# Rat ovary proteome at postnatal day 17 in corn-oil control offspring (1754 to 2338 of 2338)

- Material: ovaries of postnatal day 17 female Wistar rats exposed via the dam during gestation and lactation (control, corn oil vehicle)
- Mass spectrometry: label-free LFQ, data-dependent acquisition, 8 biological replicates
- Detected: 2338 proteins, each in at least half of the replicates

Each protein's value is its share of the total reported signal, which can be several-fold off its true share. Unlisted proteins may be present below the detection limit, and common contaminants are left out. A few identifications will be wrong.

| rank | symbol | abundance (ppm) | found in |
| --- | --- | --- | --- |
| 1754 | Pknox2 | 23 | 8/8 |
| 1755 | Bub3 | 23 | 8/8 |
| 1756 | Pdlim7 | 23 | 8/8 |
| 1757 | Mapkapk2 | 23 | 8/8 |
| 1758 | Adpgk | 23 | 8/8 |
| 1759 | Gla | 23 | 8/8 |
| 1760 | Uqcrq | 23 | 8/8 |
| 1761 | Larp1 | 23 | 8/8 |
| 1762 | Ankfy1 | 23 | 8/8 |
| 1763 | Xdh | 23 | 7/8 |
| 1764 | Arl1 | 23 | 8/8 |
| 1765 | Bysl | 23 | 8/8 |
| 1766 | Dnajc8 | 23 | 7/8 |
| 1767 | Hmbs | 23 | 6/8 |
| 1768 | Fbln1 | 23 | 8/8 |
| 1769 | Grn | 23 | 8/8 |
| 1770 | Nop10 | 23 | 8/8 |
| 1771 | RT1-A1 | 22 | 8/8 |
| 1772 | Parp12 | 22 | 6/8 |
| 1773 | Ctnnbl1 | 22 | 8/8 |
| 1774 | Hsd17b11 | 22 | 8/8 |
| 1775 | Sorbs2 | 22 | 8/8 |
| 1776 | Stat6 | 22 | 8/8 |
| 1777 | Srsf9 | 22 | 8/8 |
| 1778 | Atad1 | 22 | 8/8 |
| 1779 | Arsb | 22 | 8/8 |
| 1780 | Nt5c2 | 22 | 8/8 |
| 1781 | Agt | 22 | 8/8 |
| 1782 | Etv6 | 22 | 7/8 |
| 1783 | Erlin1 | 22 | 8/8 |
| 1784 | Kif13b | 22 | 8/8 |
| 1785 | Lsm14a | 22 | 7/8 |
| 1786 | Timm44 | 22 | 8/8 |
| 1787 | Cask | 22 | 8/8 |
| 1788 | Dnajc17 | 22 | 5/8 |
| 1789 | Ctps1 | 22 | 8/8 |
| 1790 | Osbpl1a | 22 | 7/8 |
| 1791 | Lama1 | 22 | 8/8 |
| 1792 | Tpm3 | 22 | 8/8 |
| 1793 | Gstk1 | 22 | 8/8 |
| 1794 | Serpina4 | 21 | 8/8 |
| 1795 | Ppp1r8 | 21 | 8/8 |
| 1796 | Ndufs5 | 21 | 8/8 |
| 1797 | Pglyrp2 | 21 | 8/8 |
| 1798 | Cul5 | 21 | 8/8 |
| 1799 | Faf2 | 21 | 7/8 |
| 1800 | Opa1 | 21 | 8/8 |
| 1801 | Abcd3 | 21 | 8/8 |
| 1802 | H1f10 | 21 | 8/8 |
| 1803 | Ufd1 | 21 | 8/8 |
| 1804 | Adi1 | 21 | 7/8 |
| 1805 | Dnah6 | 21 | 4/8 |
| 1806 | Srpra | 21 | 7/8 |
| 1807 | Prps1 | 21 | 8/8 |
| 1808 | Lig3 | 21 | 8/8 |
| 1809 | Kank2 | 21 | 8/8 |
| 1810 | Cpsf3 | 21 | 7/8 |
| 1811 | Hccs | 21 | 8/8 |
| 1812 | Nfib | 21 | 8/8 |
| 1813 | Rhoc | 21 | 7/8 |
| 1814 | Apip | 21 | 7/8 |
| 1815 | Eif2b1 | 21 | 7/8 |
| 1816 | Mmut | 21 | 8/8 |
| 1817 | Clybl | 20 | 6/8 |
| 1818 | Niban2 | 20 | 7/8 |
| 1819 | Recql | 20 | 8/8 |
| 1820 | Myo1d | 20 | 8/8 |
| 1821 | Pygl | 20 | 8/8 |
| 1822 | Acadsb | 20 | 7/8 |
| 1823 | Anapc1 | 20 | 7/8 |
| 1824 | Dbt | 20 | 8/8 |
| 1825 | Timm13 | 20 | 8/8 |
| 1826 | Rae1 | 20 | 8/8 |
| 1827 | Apoc2 | 20 | 6/8 |
| 1828 | Alox15 | 20 | 6/8 |
| 1829 | Papss2 | 20 | 8/8 |
| 1830 | Hectd1 | 20 | 8/8 |
| 1831 | Kif5b | 20 | 8/8 |
| 1832 | Uba5 | 20 | 8/8 |
| 1833 | Fahd1 | 20 | 8/8 |
| 1834 | P01836 | 20 | 4/8 |
| 1835 | Lims1 | 20 | 8/8 |
| 1836 | Acot9 | 20 | 8/8 |
| 1837 | Gstm6 | 20 | 8/8 |
| 1838 | Psmg4 | 20 | 8/8 |
| 1839 | Cul1 | 20 | 8/8 |
| 1840 | Psmb8 | 20 | 8/8 |
| 1841 | Dhx36 | 20 | 7/8 |
| 1842 | Gsdmd | 20 | 8/8 |
| 1843 | Lgmn | 19 | 7/8 |
| 1844 | Fxr2 | 19 | 8/8 |
| 1845 | Huwe1 | 19 | 7/8 |
| 1846 | Pofut1 | 19 | 8/8 |
| 1847 | Nsun2 | 19 | 8/8 |
| 1848 | Ace | 19 | 7/8 |
| 1849 | Pip4k2c | 19 | 8/8 |
| 1850 | Ethe1 | 19 | 8/8 |
| 1851 | Akt2 | 19 | 6/8 |
| 1852 | Ube2r2 | 19 | 4/8 |
| 1853 | Pdcd4 | 19 | 8/8 |
| 1854 | Mta1 | 19 | 8/8 |
| 1855 | Higd1a | 19 | 7/8 |
| 1856 | Ivns1abp | 19 | 8/8 |
| 1857 | Pnkp | 19 | 8/8 |
| 1858 | Eif1b | 19 | 8/8 |
| 1859 | Lrrc40 | 19 | 8/8 |
| 1860 | Ndufa6 | 19 | 8/8 |
| 1861 | Qsox2 | 19 | 8/8 |
| 1862 | Creld2 | 19 | 8/8 |
| 1863 | Dguok | 19 | 7/8 |
| 1864 | Tfip11 | 19 | 8/8 |
| 1865 | Wapl | 19 | 8/8 |
| 1866 | Samhd1 | 19 | 8/8 |
| 1867 | Hdhd2 | 19 | 8/8 |
| 1868 | Acss1 | 18 | 7/8 |
| 1869 | Coq6 | 18 | 8/8 |
| 1870 | Sntb2 | 18 | 8/8 |
| 1871 | Ero1a | 18 | 8/8 |
| 1872 | Eif5 | 18 | 8/8 |
| 1873 | Mavs | 18 | 7/8 |
| 1874 | Pdlim5 | 18 | 8/8 |
| 1875 | Mtx1 | 18 | 8/8 |
| 1876 | Macf1 | 18 | 8/8 |
| 1877 | Copg2 | 18 | 6/8 |
| 1878 | Lipa | 18 | 6/8 |
| 1879 | Btd | 18 | 8/8 |
| 1880 | Rrbp1 | 18 | 8/8 |
| 1881 | Nup153 | 18 | 7/8 |
| 1882 | Pfdn1 | 18 | 7/8 |
| 1883 | LOC100360426 | 18 | 8/8 |
| 1884 | Spin1 | 18 | 8/8 |
| 1885 | Igbp1 | 18 | 8/8 |
| 1886 | Nudt19 | 18 | 7/8 |
| 1887 | Crot | 18 | 7/8 |
| 1888 | Stk39 | 18 | 8/8 |
| 1889 | Gcsh | 18 | 8/8 |
| 1890 | Dnajb1 | 18 | 8/8 |
| 1891 | Ppp6r3 | 18 | 8/8 |
| 1892 | Dr1 | 18 | 6/8 |
| 1893 | Nisch | 18 | 8/8 |
| 1894 | Gtpbp4 | 17 | 8/8 |
| 1895 | C9 | 17 | 7/8 |
| 1896 | Cyb5r1 | 17 | 8/8 |
| 1897 | Vps45 | 17 | 8/8 |
| 1898 | Dhrs4 | 17 | 8/8 |
| 1899 | Fntb | 17 | 7/8 |
| 1900 | Kyat1 | 17 | 7/8 |
| 1901 | Cmtr1 | 17 | 8/8 |
| 1902 | Sdf2l1 | 17 | 8/8 |
| 1903 | Aldh18a1 | 17 | 8/8 |
| 1904 | Rnasel | 17 | 7/8 |
| 1905 | Hat1 | 17 | 5/8 |
| 1906 | Tfam | 17 | 8/8 |
| 1907 | Msh2 | 17 | 8/8 |
| 1908 | A1i3 | 17 | 8/8 |
| 1909 | Rps27 | 17 | 8/8 |
| 1910 | Acap2 | 17 | 6/8 |
| 1911 | Lage3 | 17 | 8/8 |
| 1912 | Chchd3 | 17 | 8/8 |
| 1913 | Stub1 | 17 | 7/8 |
| 1914 | Usp19 | 17 | 8/8 |
| 1915 | Prkcd | 16 | 8/8 |
| 1916 | Vtn | 16 | 8/8 |
| 1917 | Irf2bp1 | 16 | 7/8 |
| 1918 | Gucy1b1 | 16 | 8/8 |
| 1919 | Fam162a | 16 | 8/8 |
| 1920 | Mrps36 | 16 | 8/8 |
| 1921 | Ptcd3 | 16 | 5/8 |
| 1922 | Rnase4 | 16 | 7/8 |
| 1923 | Ankmy2 | 16 | 8/8 |
| 1924 | Gmppa | 16 | 8/8 |
| 1925 | Ppih | 16 | 8/8 |
| 1926 | Fam114a2 | 16 | 8/8 |
| 1927 | Man2c1 | 16 | 7/8 |
| 1928 | Tsg101 | 16 | 8/8 |
| 1929 | Drap1 | 16 | 8/8 |
| 1930 | Nudcd2 | 16 | 8/8 |
| 1931 | Coq9 | 16 | 7/8 |
| 1932 | Dus3l | 16 | 7/8 |
| 1933 | Ybx3 | 16 | 8/8 |
| 1934 | Dcakd | 16 | 7/8 |
| 1935 | Cdc42bpb | 16 | 7/8 |
| 1936 | Tcaf1 | 16 | 7/8 |
| 1937 | Tiprl | 16 | 5/8 |
| 1938 | Pycr2 | 16 | 8/8 |
| 1939 | Tbl3 | 16 | 8/8 |
| 1940 | Sdhc | 16 | 8/8 |
| 1941 | Lemd3 | 16 | 7/8 |
| 1942 | Bin1 | 16 | 8/8 |
| 1943 | Thnsl2 | 16 | 5/8 |
| 1944 | Rpf2 | 16 | 7/8 |
| 1945 | Eif2b3 | 15 | 8/8 |
| 1946 | Cpsf2 | 15 | 7/8 |
| 1947 | Plec | 15 | 6/8 |
| 1948 | Atp1b3 | 15 | 6/8 |
| 1949 | Qng1 | 15 | 8/8 |
| 1950 | Sult1b1 | 15 | 6/8 |
| 1951 | Rab3gap2 | 15 | 7/8 |
| 1952 | Stat1 | 15 | 5/8 |
| 1953 | Epm2aip1 | 15 | 6/8 |
| 1954 | Ppp1r2 | 15 | 8/8 |
| 1955 | AABR07034438.1 | 15 | 5/8 |
| 1956 | Aasdhppt | 15 | 7/8 |
| 1957 | Xpo5 | 15 | 7/8 |
| 1958 | Olfml3 | 15 | 7/8 |
| 1959 | Ptk2 | 15 | 5/8 |
| 1960 | Pdcd10 | 15 | 8/8 |
| 1961 | Pitpnb | 15 | 8/8 |
| 1962 | Thoc5 | 15 | 8/8 |
| 1963 | Eif2b2 | 15 | 8/8 |
| 1964 | Tars2 | 15 | 6/8 |
| 1965 | Nedd4 | 15 | 8/8 |
| 1966 | Xrcc6 | 15 | 7/8 |
| 1967 | Pmpcb | 15 | 7/8 |
| 1968 | Srpk1 | 15 | 8/8 |
| 1969 | Mrps9 | 15 | 8/8 |
| 1970 | L3hypdh | 15 | 8/8 |
| 1971 | Dctn3 | 15 | 8/8 |
| 1972 | Dcp1a | 15 | 8/8 |
| 1973 | Cops6 | 14 | 7/8 |
| 1974 | Cpsf1 | 14 | 6/8 |
| 1975 | Sun2 | 14 | 6/8 |
| 1976 | Gda | 14 | 7/8 |
| 1977 | Vwa5al1 | 14 | 8/8 |
| 1978 | Entpd5 | 14 | 7/8 |
| 1979 | Dmd | 14 | 8/8 |
| 1980 | Nup43 | 14 | 7/8 |
| 1981 | Spcs3 | 14 | 8/8 |
| 1982 | Hmcn1 | 14 | 5/8 |
| 1983 | Tsn | 14 | 6/8 |
| 1984 | Stam | 14 | 5/8 |
| 1985 | Ociad2 | 14 | 5/8 |
| 1986 | Nhlrc3 | 14 | 7/8 |
| 1987 | Smarcb1 | 14 | 8/8 |
| 1988 | Pdcl3 | 14 | 8/8 |
| 1989 | Fam136a | 14 | 8/8 |
| 1990 | Paip1 | 14 | 8/8 |
| 1991 | Tubb2a | 14 | 7/8 |
| 1992 | Gosr2 | 14 | 6/8 |
| 1993 | Epn3 | 14 | 8/8 |
| 1994 | Tuba3a | 14 | 6/8 |
| 1995 | Sgpl1 | 14 | 8/8 |
| 1996 | Gga1 | 14 | 8/8 |
| 1997 | Rfc5 | 14 | 7/8 |
| 1998 | Thoc3 | 14 | 6/8 |
| 1999 | Pgm2l1 | 14 | 7/8 |
| 2000 | Dera | 14 | 7/8 |
| 2001 | Map2k3 | 14 | 7/8 |
| 2002 | Ncoa5 | 14 | 7/8 |
| 2003 | Vps25 | 14 | 8/8 |
| 2004 | Bcs1l | 14 | 7/8 |
| 2005 | Cbr4 | 14 | 8/8 |
| 2006 | Pank4 | 14 | 8/8 |
| 2007 | Prune1 | 13 | 8/8 |
| 2008 | Ubl4a | 13 | 8/8 |
| 2009 | Dlgap4 | 13 | 8/8 |
| 2010 | G6pc | 13 | 7/8 |
| 2011 | Wasl | 13 | 8/8 |
| 2012 | Dync1li2 | 13 | 8/8 |
| 2013 | Rab10 | 13 | 8/8 |
| 2014 | Wdr11 | 13 | 7/8 |
| 2015 | Exosc10 | 13 | 8/8 |
| 2016 | Nelfb | 13 | 5/8 |
| 2017 | Ist1 | 13 | 6/8 |
| 2018 | Myo6 | 13 | 8/8 |
| 2019 | Nrdc | 13 | 8/8 |
| 2020 | Rap1a | 13 | 8/8 |
| 2021 | Lrrc17 | 13 | 6/8 |
| 2022 | Nfkb1 | 13 | 8/8 |
| 2023 | Tfcp2 | 13 | 8/8 |
| 2024 | Stag1 | 13 | 8/8 |
| 2025 | Tial1 | 13 | 8/8 |
| 2026 | Nop16 | 13 | 6/8 |
| 2027 | Ndufa2 | 13 | 8/8 |
| 2028 | Clasp2 | 13 | 8/8 |
| 2029 | Sdhd | 13 | 5/8 |
| 2030 | Map1s | 13 | 8/8 |
| 2031 | Fkbp8 | 13 | 8/8 |
| 2032 | Mrpl47 | 13 | 8/8 |
| 2033 | Bhmt | 13 | 8/8 |
| 2034 | Pcca | 13 | 8/8 |
| 2035 | Pelo | 13 | 7/8 |
| 2036 | Lsm14b | 13 | 8/8 |
| 2037 | Sbds | 13 | 7/8 |
| 2038 | Dhx30 | 12 | 7/8 |
| 2039 | Cnpy3 | 12 | 8/8 |
| 2040 | Vps35l | 12 | 7/8 |
| 2041 | Tmlhe | 12 | 7/8 |
| 2042 | Acss3 | 12 | 7/8 |
| 2043 | Herc4 | 12 | 8/8 |
| 2044 | Tnpo3 | 12 | 6/8 |
| 2045 | Rdx | 12 | 5/8 |
| 2046 | Atp6v1f | 12 | 7/8 |
| 2047 | Cmss1 | 12 | 8/8 |
| 2048 | Necap2 | 12 | 7/8 |
| 2049 | Plin1 | 12 | 4/8 |
| 2050 | Atl2 | 12 | 7/8 |
| 2051 | Tpd52 | 12 | 8/8 |
| 2052 | Vwa8 | 12 | 8/8 |
| 2053 | Tprkb | 12 | 8/8 |
| 2054 | Pik3r1 | 12 | 8/8 |
| 2055 | Ptgis | 12 | 5/8 |
| 2056 | Gid8 | 12 | 7/8 |
| 2057 | Ogfr | 12 | 8/8 |
| 2058 | Phex | 12 | 7/8 |
| 2059 | Hp | 12 | 7/8 |
| 2060 | Usp4 | 12 | 7/8 |
| 2061 | Slmap | 11 | 7/8 |
| 2062 | Tjp1 | 11 | 7/8 |
| 2063 | Ndufb3l1 | 11 | 8/8 |
| 2064 | Mre11 | 11 | 8/8 |
| 2065 | Txnl4a | 11 | 7/8 |
| 2066 | Deptor | 11 | 7/8 |
| 2067 | Acp6 | 11 | 8/8 |
| 2068 | Lzic | 11 | 7/8 |
| 2069 | Ankrd13a | 11 | 8/8 |
| 2070 | Morf4l1 | 11 | 7/8 |
| 2071 | Tmem263 | 11 | 7/8 |
| 2072 | B4galt1 | 11 | 8/8 |
| 2073 | Pdhx | 11 | 7/8 |
| 2074 | Drg2 | 11 | 8/8 |
| 2075 | Grwd1 | 11 | 8/8 |
| 2076 | Cul2 | 11 | 8/8 |
| 2077 | Mrps6 | 11 | 6/8 |
| 2078 | Skic2 | 11 | 8/8 |
| 2079 | Efhd2 | 11 | 7/8 |
| 2080 | Agfg1 | 11 | 8/8 |
| 2081 | Cpped1 | 11 | 8/8 |
| 2082 | Aaas | 11 | 8/8 |
| 2083 | Aox1 | 11 | 6/8 |
| 2084 | Ppp6r1 | 11 | 6/8 |
| 2085 | Ighg3 | 11 | 8/8 |
| 2086 | Trim33 | 11 | 8/8 |
| 2087 | Nptn | 11 | 8/8 |
| 2088 | Slirp | 11 | 8/8 |
| 2089 | Ccdc22 | 11 | 7/8 |
| 2090 | Ptpn1 | 11 | 5/8 |
| 2091 | Cbx5 | 11 | 8/8 |
| 2092 | LOC100912012 | 11 | 6/8 |
| 2093 | Dag1 | 11 | 8/8 |
| 2094 | Smarce1 | 11 | 8/8 |
| 2095 | Gfm1 | 10 | 7/8 |
| 2096 | Nr2f2 | 10 | 7/8 |
| 2097 | Frg1 | 10 | 8/8 |
| 2098 | Parp3 | 10 | 7/8 |
| 2099 | Strn | 10 | 7/8 |
| 2100 | Sfxn1 | 10 | 8/8 |
| 2101 | Pdlim2 | 10 | 7/8 |
| 2102 | Chmp4b | 10 | 8/8 |
| 2103 | Clpx | 10 | 7/8 |
| 2104 | Abcf3 | 10 | 6/8 |
| 2105 | Tor1aip1 | 10 | 8/8 |
| 2106 | Lipe | 10 | 8/8 |
| 2107 | Ash2l | 10 | 5/8 |
| 2108 | Psmd9 | 10 | 7/8 |
| 2109 | Q642A4 | 10 | 8/8 |
| 2110 | Uchl5 | 10 | 8/8 |
| 2111 | Gata4 | 10 | 8/8 |
| 2112 | Impact | 10 | 8/8 |
| 2113 | Nucb2 | 10 | 7/8 |
| 2114 | Ostf1 | 10 | 6/8 |
| 2115 | Nfyc | 10 | 8/8 |
| 2116 | Kif2a | 9.9 | 8/8 |
| 2117 | C10h17orf75 | 9.8 | 6/8 |
| 2118 | Brix1 | 9.8 | 6/8 |
| 2119 | Afg3l2 | 9.8 | 7/8 |
| 2120 | Fads2 | 9.7 | 7/8 |
| 2121 | Ube4b | 9.7 | 8/8 |
| 2122 | Tns1 | 9.7 | 8/8 |
| 2123 | Gabarapl2 | 9.6 | 7/8 |
| 2124 | Osbpl9 | 9.6 | 8/8 |
| 2125 | Gemin5 | 9.6 | 8/8 |
| 2126 | Dpp9 | 9.5 | 6/8 |
| 2127 | Cbl | 9.5 | 6/8 |
| 2128 | Nup88 | 9.5 | 5/8 |
| 2129 | Pop1 | 9.5 | 7/8 |
| 2130 | Mpc2 | 9.5 | 8/8 |
| 2131 | Nup107 | 9.4 | 5/8 |
| 2132 | Ctc1 | 9.4 | 8/8 |
| 2133 | Ndufs6 | 9.4 | 7/8 |
| 2134 | Ints9 | 9.3 | 7/8 |
| 2135 | Zc3hav1 | 9.3 | 7/8 |
| 2136 | Syap1 | 9.3 | 8/8 |
| 2137 | Gsk3a | 9.2 | 8/8 |
| 2138 | Serping1 | 9.2 | 7/8 |
| 2139 | Ak4 | 9.1 | 7/8 |
| 2140 | Ap3m1 | 9.1 | 8/8 |
| 2141 | Ooep | 9 | 7/8 |
| 2142 | Xab2 | 9 | 8/8 |
| 2143 | Trim5 | 9 | 7/8 |
| 2144 | Tcaf2c | 9 | 7/8 |
| 2145 | Mrps34 | 9 | 8/8 |
| 2146 | Lsm6 | 8.9 | 8/8 |
| 2147 | Srp19 | 8.9 | 6/8 |
| 2148 | Pold2 | 8.8 | 7/8 |
| 2149 | Gabpa | 8.8 | 8/8 |
| 2150 | Lct | 8.8 | 4/8 |
| 2151 | Snx4 | 8.8 | 7/8 |
| 2152 | Flii | 8.7 | 7/8 |
| 2153 | Phf5a | 8.7 | 8/8 |
| 2154 | Ap1m1 | 8.7 | 8/8 |
| 2155 | Eif2b4 | 8.6 | 8/8 |
| 2156 | P3h4 | 8.6 | 7/8 |
| 2157 | Dnajc13 | 8.6 | 8/8 |
| 2158 | Dhx57 | 8.6 | 7/8 |
| 2159 | Dbn1 | 8.5 | 8/8 |
| 2160 | Kif13a | 8.5 | 7/8 |
| 2161 | Hsd17b8 | 8.4 | 7/8 |
| 2162 | Tomm34 | 8.4 | 6/8 |
| 2163 | Cul7 | 8.4 | 6/8 |
| 2164 | Hexb | 8.4 | 7/8 |
| 2165 | Zcchc11 | 8.3 | 8/8 |
| 2166 | Arfgap3 | 8.3 | 6/8 |
| 2167 | Rbpj | 8.3 | 6/8 |
| 2168 | Emc8 | 8.3 | 7/8 |
| 2169 | Igkvl6 | 8.2 | 8/8 |
| 2170 | Cspg4 | 8.2 | 6/8 |
| 2171 | Sf3b2 | 8.2 | 5/8 |
| 2172 | Cnbp | 8.2 | 7/8 |
| 2173 | Ifgga2l1 | 8.1 | 6/8 |
| 2174 | Prim2 | 8.1 | 8/8 |
| 2175 | Epb41l3 | 8.1 | 6/8 |
| 2176 | Asl | 8 | 6/8 |
| 2177 | Plekho2 | 8 | 8/8 |
| 2178 | Rfk | 8 | 5/8 |
| 2179 | Mrps35 | 8 | 6/8 |
| 2180 | Rab11a/Rab11b | 8 | 6/8 |
| 2181 | Akap8 | 8 | 8/8 |
| 2182 | Tln2 | 8 | 6/8 |
| 2183 | Cald1 | 8 | 7/8 |
| 2184 | Hspa13 | 7.9 | 8/8 |
| 2185 | Gatad2a | 7.9 | 8/8 |
| 2186 | Apaf1 | 7.8 | 8/8 |
| 2187 | Ces1f/Ces1e | 7.8 | 7/8 |
| 2188 | Cpsf7 | 7.8 | 4/8 |
| 2189 | Tsr1 | 7.8 | 6/8 |
| 2190 | Dhtkd1 | 7.8 | 7/8 |
| 2191 | Irf2bp2 | 7.7 | 7/8 |
| 2192 | Rmdn1 | 7.7 | 5/8 |
| 2193 | Hspa2 | 7.6 | 6/8 |
| 2194 | Gnas | 7.6 | 8/8 |
| 2195 | Nln | 7.6 | 8/8 |
| 2196 | Acbd3 | 7.6 | 5/8 |
| 2197 | Hip1 | 7.5 | 5/8 |
| 2198 | Cdk5rap3 | 7.5 | 5/8 |
| 2199 | Rdh14 | 7.5 | 7/8 |
| 2200 | Pbx1 | 7.5 | 7/8 |
| 2201 | Gnai3 | 7.5 | 7/8 |
| 2202 | Poldip3 | 7.5 | 6/8 |
| 2203 | Emd | 7.5 | 5/8 |
| 2204 | Chmp3 | 7.5 | 7/8 |
| 2205 | Nup35 | 7.4 | 8/8 |
| 2206 | Ppp1r10 | 7.3 | 7/8 |
| 2207 | Faf1 | 7.2 | 6/8 |
| 2208 | Stag2 | 7.2 | 6/8 |
| 2209 | Cobll1 | 7.2 | 7/8 |
| 2210 | Ncl | 7.2 | 5/8 |
| 2211 | Glg1 | 7.1 | 6/8 |
| 2212 | Pan2 | 7.1 | 8/8 |
| 2213 | Cox17 | 7.1 | 6/8 |
| 2214 | Gpd1 | 7.1 | 5/8 |
| 2215 | Ranbp10 | 7.1 | 5/8 |
| 2216 | Smchd1 | 7.1 | 7/8 |
| 2217 | Zcchc8 | 7 | 5/8 |
| 2218 | Nudt11 | 7 | 8/8 |
| 2219 | Cst3 | 7 | 8/8 |
| 2220 | Enoph1 | 7 | 8/8 |
| 2221 | Hba-a3 | 6.9 | 7/8 |
| 2222 | Vps26b | 6.9 | 8/8 |
| 2223 | Pcbd2 | 6.9 | 8/8 |
| 2224 | Gclc | 6.9 | 7/8 |
| 2225 | Fam50a | 6.8 | 8/8 |
| 2226 | Ces1d | 6.8 | 4/8 |
| 2227 | Prkaa1 | 6.8 | 8/8 |
| 2228 | Msi1 | 6.7 | 4/8 |
| 2229 | Lima1 | 6.7 | 8/8 |
| 2230 | Arl2 | 6.6 | 7/8 |
| 2231 | Snx5 | 6.6 | 7/8 |
| 2232 | Plxna4 | 6.6 | 7/8 |
| 2233 | Dnajc7 | 6.6 | 8/8 |
| 2234 | Plxnb2 | 6.6 | 8/8 |
| 2235 | Mme | 6.5 | 6/8 |
| 2236 | Krt18 | 6.5 | 4/8 |
| 2237 | Rbm45 | 6.5 | 5/8 |
| 2238 | Yap1 | 6.4 | 8/8 |
| 2239 | Fmr1 | 6.4 | 6/8 |
| 2240 | Rab5a | 6.4 | 6/8 |
| 2241 | Pi4kb | 6.4 | 7/8 |
| 2242 | Mgat1 | 6.3 | 7/8 |
| 2243 | Epb41l5 | 6.3 | 7/8 |
| 2244 | Depdc1 | 6.3 | 4/8 |
| 2245 | Esr2 | 6.3 | 7/8 |
| 2246 | Polr1b | 6.2 | 4/8 |
| 2247 | Rcor1 | 6.1 | 8/8 |
| 2248 | Nelfa | 6.1 | 7/8 |
| 2249 | Tox4/Tox2 | 6.1 | 7/8 |
| 2250 | Zdbf2 | 6.1 | 8/8 |
| 2251 | Gpt2 | 6 | 4/8 |
| 2252 | Myh10 | 6 | 5/8 |
| 2253 | Psmb10 | 6 | 8/8 |
| 2254 | Acaca | 6 | 7/8 |
| 2255 | Fto | 6 | 7/8 |
| 2256 | Strn4 | 5.8 | 7/8 |
| 2257 | Dock7 | 5.8 | 4/8 |
| 2258 | Prpf3 | 5.8 | 8/8 |
| 2259 | Crabp2 | 5.8 | 8/8 |
| 2260 | Ap1s1 | 5.7 | 7/8 |
| 2261 | Syne2 | 5.7 | 5/8 |
| 2262 | Atp1a1 | 5.7 | 4/8 |
| 2263 | Casp3 | 5.7 | 6/8 |
| 2264 | Fnta | 5.7 | 8/8 |
| 2265 | Mrps25 | 5.6 | 6/8 |
| 2266 | Cast | 5.5 | 6/8 |
| 2267 | Ptk7 | 5.4 | 8/8 |
| 2268 | Rnf213 | 5.4 | 7/8 |
| 2269 | Ltbp4 | 5.3 | 8/8 |
| 2270 | Arih1 | 5.3 | 8/8 |
| 2271 | Ranbp3 | 5.3 | 8/8 |
| 2272 | Tubgcp2 | 5.3 | 7/8 |
| 2273 | Pno1 | 5.3 | 4/8 |
| 2274 | Hspa14 | 5.2 | 4/8 |
| 2275 | Mtor | 5.2 | 4/8 |
| 2276 | Sh3glb1 | 5.2 | 6/8 |
| 2277 | Ikbip | 5.1 | 7/8 |
| 2278 | Mrps30 | 5.1 | 5/8 |
| 2279 | Dtymk | 5.1 | 7/8 |
| 2280 | As3mt | 5 | 8/8 |
| 2281 | Usp47 | 5 | 6/8 |
| 2282 | rCG_21066 | 5 | 4/8 |
| 2283 | Zfpl1 | 5 | 5/8 |
| 2284 | Pdlim4 | 4.9 | 8/8 |
| 2285 | F13a1 | 4.9 | 4/8 |
| 2286 | C1h19orf12 | 4.8 | 5/8 |
| 2287 | Atp6v0d1 | 4.6 | 6/8 |
| 2288 | Smad4 | 4.6 | 6/8 |
| 2289 | Anpep | 4.5 | 6/8 |
| 2290 | Larp4 | 4.5 | 4/8 |
| 2291 | Mprip | 4.5 | 8/8 |
| 2292 | Srd5a1 | 4.5 | 5/8 |
| 2293 | Rilpl1/Rilpl2 | 4.5 | 6/8 |
| 2294 | Shc1 | 4.4 | 6/8 |
| 2295 | Atp2a2 | 4.4 | 5/8 |
| 2296 | Zfp326 | 4.3 | 6/8 |
| 2297 | Triobp | 4.3 | 8/8 |
| 2298 | C7 | 4.2 | 8/8 |
| 2299 | Pum3 | 4.2 | 5/8 |
| 2300 | Diaph1 | 4.1 | 6/8 |
| 2301 | Ubfd1 | 4.1 | 5/8 |
| 2302 | Auh | 4.1 | 7/8 |
| 2303 | Lin7c/Lin7a | 4.1 | 5/8 |
| 2304 | Serpina10 | 3.9 | 5/8 |
| 2305 | Tppp3 | 3.9 | 4/8 |
| 2306 | Rbm17 | 3.9 | 8/8 |
| 2307 | Insr | 3.8 | 5/8 |
| 2308 | Gimap4 | 3.7 | 7/8 |
| 2309 | Mapk9 | 3.7 | 4/8 |
| 2310 | Surf4 | 3.7 | 5/8 |
| 2311 | Ythdf2 | 3.7 | 8/8 |
| 2312 | Gtf3c5 | 3.7 | 5/8 |
| 2313 | Ndufa7 | 3.7 | 7/8 |
| 2314 | Ampd2 | 3.4 | 6/8 |
| 2315 | Tcn2 | 3.2 | 5/8 |
| 2316 | Bola2 | 3.2 | 6/8 |
| 2317 | Vac14 | 3.1 | 4/8 |
| 2318 | Numa1 | 3 | 7/8 |
| 2319 | Grb2 | 2.9 | 4/8 |
| 2320 | Sphk2 | 2.9 | 4/8 |
| 2321 | Mmgt1 | 2.9 | 4/8 |
| 2322 | Mycbp | 2.8 | 8/8 |
| 2323 | Pacs1 | 2.8 | 5/8 |
| 2324 | Inppl1 | 2.7 | 4/8 |
| 2325 | Gabarapl1/Gabarap | 2.7 | 4/8 |
| 2326 | Cggbp1 | 2.5 | 8/8 |
| 2327 | Rab11fip5 | 2.5 | 4/8 |
| 2328 | Afdn | 2.4 | 6/8 |
| 2329 | Cyp51a1 | 2.3 | 4/8 |
| 2330 | Ptp4a2 | 2.2 | 7/8 |
| 2331 | Rap1gds1 | 2 | 6/8 |
| 2332 | Nup54 | 1.9 | 6/8 |
| 2333 | Lmod1 | 1.9 | 4/8 |
| 2334 | Wbp2 | 1.6 | 5/8 |
| 2335 | Arid1a | 1 | 7/8 |
| 2336 | Mrps27 | 0.96 | 6/8 |
| 2337 | Gmppb | 0.8 | 5/8 |
| 2338 | Tcerg1 | 0.2 | 4/8 |